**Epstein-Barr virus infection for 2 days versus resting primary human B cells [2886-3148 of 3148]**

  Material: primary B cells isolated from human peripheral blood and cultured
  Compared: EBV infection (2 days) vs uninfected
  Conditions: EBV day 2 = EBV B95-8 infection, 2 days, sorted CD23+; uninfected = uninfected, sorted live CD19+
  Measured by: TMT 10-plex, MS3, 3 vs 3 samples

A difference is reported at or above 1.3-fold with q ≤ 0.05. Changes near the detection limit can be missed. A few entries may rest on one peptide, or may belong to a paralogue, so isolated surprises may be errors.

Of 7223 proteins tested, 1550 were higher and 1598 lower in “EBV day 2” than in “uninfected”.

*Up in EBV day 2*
gene	factor
RANBP1	1.3-fold
RPL34	1.3-fold
RAN	1.3-fold
SEL1L	1.3-fold
KLF13	1.3-fold
MRM3	1.3-fold
HNRNPAB	1.3-fold
TPX2	1.3-fold
PMPCB	1.3-fold
TOMM40	1.3-fold
KPNA6	1.3-fold
SACS	1.3-fold
ATG4B	1.3-fold
TNPO2	1.3-fold
MVK	1.3-fold
HLA-DQA1	1.3-fold
RPL28	1.3-fold
RTF2	1.3-fold
LRRC41	1.3-fold
PUM1	1.3-fold
TTPAL	1.3-fold
GSE1	1.3-fold
NOL10	1.3-fold
DUSP23	1.3-fold
FAU	1.3-fold
POLR2H	1.3-fold
HSF2	1.3-fold
UGDH	1.3-fold
RAI1	1.3-fold
XPOT	1.3-fold
OFD1	1.3-fold
INTS9	1.3-fold
ETS1	1.3-fold
RPS2	1.3-fold
EMC8	1.3-fold
TMEM33	1.3-fold
LIPE	1.3-fold
EBNA1BP2	1.3-fold
MTG2	1.3-fold
RPS9	1.3-fold
NT5C3B	1.3-fold
DHX16	1.3-fold
LRRC8D	1.3-fold
GTF3C3	1.3-fold
IL4I1	1.3-fold
TBCA	1.3-fold
GATAD2A	1.3-fold
ZNF281	1.3-fold
DHX36	1.3-fold
PJA2	1.3-fold
RANBP10	1.3-fold
ASPHD2	1.3-fold
SETD3	1.3-fold
CCT6A	1.3-fold
MAEA	1.3-fold
ZFYVE16	1.3-fold
SRP54	1.3-fold
MED17	1.3-fold
MGA	1.3-fold
BAZ2A	1.3-fold
SBNO1	1.3-fold
SURF6	1.3-fold
RPS8	1.3-fold
NOSIP	1.3-fold
KNL1	1.3-fold
PSMC5	1.3-fold
CDC37L1	1.3-fold
UBE2G1	1.3-fold
GPN1	1.3-fold
HDAC2	1.3-fold
EIF3K	1.3-fold
TLE3	1.3-fold
ABCE1	1.3-fold
TDP2	1.3-fold
UCK1	1.3-fold
GID8	1.3-fold
TMEM214	1.3-fold
POLK	1.3-fold
SRP68	1.3-fold
MED22	1.3-fold
ACSL1	1.3-fold
DDA1	1.3-fold
SASH3	1.3-fold
RPS21	1.3-fold
LGALS8	1.3-fold
ZZZ3	1.3-fold
SRP19	1.3-fold
EPRS1	1.3-fold
CDK5RAP2	1.3-fold
PFDN6	1.3-fold
GBP2	1.3-fold
MRPS9	1.3-fold
VBP1	1.3-fold
WWC3	1.3-fold
CSNK2A1	1.3-fold
PCM1	1.3-fold
EIF3A	1.3-fold
TRAF6	1.3-fold
REXO1	1.3-fold
TBC1D25	1.3-fold
BDP1	1.3-fold
DNMT3A	1.3-fold
ATP6V0A2	1.3-fold
KIF15	1.3-fold
ZNF644	1.3-fold
RPP40	1.3-fold
GTF2E2	1.3-fold

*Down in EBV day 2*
gene name	factor
BORCS8	1.3-fold
TERF1	1.3-fold
MSN	1.3-fold
BABAM2	1.3-fold
SPI1	1.3-fold
VPS52	1.3-fold
MAF1	1.3-fold
LPCAT3	1.3-fold
RALY	1.3-fold
POLG2	1.3-fold
TAP1	1.3-fold
KLC4	1.3-fold
SHOC2	1.3-fold
BRMS1	1.3-fold
RIGI	1.3-fold
PTPN12	1.3-fold
BLOC1S2	1.3-fold
AHCYL2	1.3-fold
ZMYM3	1.3-fold
HECTD4	1.3-fold
MTRES1	1.3-fold
FIG4	1.3-fold
TALDO1	1.3-fold
STK17A	1.3-fold
AHCYL1	1.3-fold
COPS5	1.3-fold
LMNA	1.3-fold
TESK2	1.3-fold
RAD50	1.3-fold
FNTA	1.3-fold
HEBP1	1.3-fold
ICOSLG	1.3-fold
MECR	1.3-fold
COX7C	1.3-fold
CTDSPL2	1.3-fold
PTPN23	1.3-fold
SURF1	1.3-fold
RPRD1B	1.3-fold
H0YHG0	1.3-fold
MRE11	1.3-fold
LRRFIP2	1.3-fold
BCAP31	1.3-fold
TAF1	1.3-fold
CCDC22	1.3-fold
WASHC2C	1.3-fold
SYNGR2	1.3-fold
UQCRH	1.3-fold
SAMM50	1.3-fold
GOT2	1.3-fold
RCOR3	1.3-fold
NDUFB9	1.3-fold
NEK1	1.3-fold
ACTA2	1.3-fold
ABHD16A	1.3-fold
IDH3A	1.3-fold
HAUS5	1.3-fold
RNF170	1.3-fold
CCDC82	1.3-fold
MAP3K1	1.3-fold
JAK1	1.3-fold
VAC14	1.3-fold
TMEM245	1.3-fold
CYB5R1	1.3-fold
DMXL1	1.3-fold
GNB1	1.3-fold
ANGEL2	1.3-fold
ABR	1.3-fold
C19orf47	1.3-fold
SUCLA2	1.3-fold
SLTM	1.3-fold
WDR1	1.3-fold
GYS1	1.3-fold
PSMB10	1.3-fold
LYPLA1	1.3-fold
SUMO1	1.3-fold
TAOK3	1.3-fold
SPECC1L	1.3-fold
SMAD2	1.3-fold
SLC35F6	1.3-fold
PPP6R2	1.3-fold
WASHC2A	1.3-fold
ZNF384	1.3-fold
NAXE	1.3-fold
PSMD10	1.3-fold
HNRNPUL1	1.3-fold
SIN3A	1.3-fold
ARID1B	1.3-fold
ACAT1	1.3-fold
RASSF2	1.3-fold
SIPA1	1.3-fold
MTMR1	1.3-fold
CPNE1	1.3-fold
HDGF	1.3-fold
PIK3C3	1.3-fold
CYC1	1.3-fold
PHF2	1.3-fold
NADK2	1.3-fold
VCPIP1	1.3-fold
ZNF236	1.3-fold
TRAPPC6B	1.3-fold
NDUFA5	1.3-fold
RPP25	1.3-fold
ADAT1	1.3-fold
CORO7	1.3-fold
ESD	1.3-fold
PRPF38B	1.3-fold
TBC1D22A	1.3-fold
DPAGT1	1.3-fold
SKIC3	1.3-fold
MYO1E	1.3-fold
BCL7A	1.3-fold
ITGB1	1.3-fold
ERCC5	1.3-fold
ARHGAP30	1.3-fold
UVRAG	1.3-fold
LZIC	1.3-fold
ADO	1.3-fold
PPIG	1.3-fold
UBA1	1.3-fold
PPIP5K2	1.3-fold
FIBP	1.3-fold
SELENOO	1.3-fold
MTCH2	1.3-fold
VDAC3	1.3-fold
ATE1	1.3-fold
ADPRH	1.3-fold
KDM2A	1.3-fold
COX5B	1.3-fold
WAS	1.3-fold
WDR5	1.3-fold
HTATSF1	1.3-fold
ADPGK	1.3-fold
DST	1.3-fold
PRKACA	1.3-fold
RDH14	1.3-fold
SEPTIN6	1.3-fold
NDUFV2	1.3-fold
FOXJ2	1.3-fold
SMC3	1.3-fold
NT5C	1.3-fold
UMAD1	1.3-fold
ZNF346	1.3-fold
HPS6	1.3-fold
ATP6V0A1	1.3-fold
PRKX	1.3-fold
POC5	1.3-fold
NCOR1	1.3-fold
RP2	1.3-fold
CCAR1	1.3-fold
SPCS2	1.3-fold
GNPDA1	1.3-fold
PPP1R12A	1.3-fold
INPP5D	1.3-fold
ESYT1	1.3-fold
RFC1	1.3-fold
CLCN7	1.3-fold